ZMO1927 – Signal peptide peptidase SppA, 67K type in Zymomonas mobilis

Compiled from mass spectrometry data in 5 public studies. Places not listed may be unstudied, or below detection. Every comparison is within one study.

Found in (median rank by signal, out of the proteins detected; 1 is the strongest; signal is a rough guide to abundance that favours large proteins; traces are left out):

- cultured cells [no. 270 of 1500 (5 studies, 220 to 410)]

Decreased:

- extracellular fraction (culture supernatant) of Zymomonas mobilis ZM4 expressing Caulobacter crescentus glycosyl hydrolase GH3 | sucrose-adapted growth vs glucose growth | 1.8-fold (n=3)
- Zymomonas mobilis ZM4 cultures grown anaerobically | 0.15 M isobutanol vs untreated minimal medium | 1.7-fold (n=4)